== Bos taurus MYH9 (Myosin heavy chain 9) ==

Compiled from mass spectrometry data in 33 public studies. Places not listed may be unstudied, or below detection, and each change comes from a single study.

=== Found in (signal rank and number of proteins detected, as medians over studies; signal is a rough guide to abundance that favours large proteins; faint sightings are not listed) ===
* MDBK cells	rank 2 of 3100 (1 study)
* MDBK cells (Bos taurus with Caprine alphaherpesvirus 1)	rank 2 of 3100 (1 study)
* endometrial epithelial cells	rank 4 of 1700 (1 study)
* rumen epithelium	rank 6 of 3000 (1 study)
* blastocyst	rank 6 of 2200 (2 studies, 2 to 10)
* peripheral blood lymphocytes	rank 7 of 1900 (1 study)
* kidney	rank 18 of 5200 (1 study)
* anterior pituitary	rank 25 of 3800 (1 study)
* arcuate nucleus	rank 29 of 4300 (1 study)
* granulosa cells	rank 29 of 4100 (1 study)
* testis	rank 42 of 4400 (1 study)
* embryo	rank 40 of 1700 (1 study)
* milk somatic cells	rank 47 of 1500 (1 study)
* 8-12 cell embryo	rank 49 of 1600 (1 study)
* 4-6 cell embryo	rank 78 of 1600 (1 study)
* myoblasts	rank 150 of 4800 (1 study)
* corpus luteum	rank 110 of 1700 (1 study)
* oocytes	rank 150 of 840 (1 study)
* milk	rank 110 of 410 (1 study)
* foodcrust	rank 89 of 230 (1 study)
* milk (Bos mutus with Bos taurus)	rank 180 of 410 (1 study)
* skeletal muscle	rank 240 of 580 (2 studies, 100 to 370)
* longissimus thoracis muscle	rank 410 of 600 (1 study)
* cerebral cortex	rank 600 of 1200 (1 study)
* cumulus cells	rank 1200 of 2100 (1 study)

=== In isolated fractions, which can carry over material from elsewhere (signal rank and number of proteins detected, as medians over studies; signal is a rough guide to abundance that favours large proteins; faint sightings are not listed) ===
* BL20 cells, extracellular vesicles (Bos taurus with Theileria annulata)	rank 5 of 810 (1 study)
* uterine fluid, extracellular vesicles	rank 83 of 2100 (1 study)
* liver, membranes	rank 110 of 1000 (1 study)
* blood serum, filter-retained particles	rank 120 of 1100 (1 study)
* oviduct, decellularized extracellular matrix	rank 220 of 2500 (1 study)
* endometrium, decellularized extracellular matrix	rank 200 of 1900 (1 study)
* lens cortex, insoluble fraction	rank 180 of 1200 (1 study)
* ovarian cortex, decellularized extracellular matrix	rank 240 of 1900 (1 study)
* ovarian medulla, decellularized extracellular matrix	rank 270 of 2200 (1 study)
* bone, guanidine HCl extract	rank 150 of 620 (1 study)
* heart, mitochondria	rank 800 of 3500 (1 study)
* rod outer segments, membranes	rank 760 of 2900 (1 study)

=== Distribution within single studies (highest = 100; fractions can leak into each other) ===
* blastocyst 100, 8-12 cell embryo 16, 4-6 cell embryo 12

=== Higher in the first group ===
* TNFα/IL-6/sIL-6R cytokines vs untreated [culture medium of knee articular cartilage explants from 1-2-week-old calves]: quantified only in cytokines (n=3)
* injury plus cytokines vs untreated [culture medium of knee articular cartilage explants from 1-2-week-old calves]: quantified only in injury + cytokines (n=3)
* estrous cycle day >18 vs day 13-17 (regression) [corpus luteum of German Fleckvieh dairy cows]: 2.6-fold (n=8)
* blastocyst vs 8-12 cell stage [pools of 4 in vivo-developed embryos from Holstein donor cows]: 8.7-fold (n=4)
* conventional differentiation medium vs undifferentiated myoblasts in myoblast medium [primary bovine myoblast lines derived from skeletal muscle and expanded in culture]: 1.8-fold (n=2)

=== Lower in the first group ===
* estrous cycle day 8-12 vs day 5-7 [corpus luteum of German Fleckvieh dairy cows]: 2.2-fold (n=8)
* pregnancy month >7 vs month 1-2 [corpus luteum of German Fleckvieh dairy cows]: 2.6-fold (n=8)

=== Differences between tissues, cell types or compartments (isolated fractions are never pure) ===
* outer cortex region 1 vs outer cortex region 2 [insoluble fraction of lens cortex fiber cells from bovine lenses]: 2.1-fold higher (n=4)
* outer cortex region 1 vs outer cortex region 2 [soluble fraction of lens cortex fiber cells from bovine lenses]: 2-fold higher (n=4)
* outer cortex region 2 vs inner cortex [insoluble fraction of lens cortex fiber cells from bovine lenses]: 2-fold higher (n=4)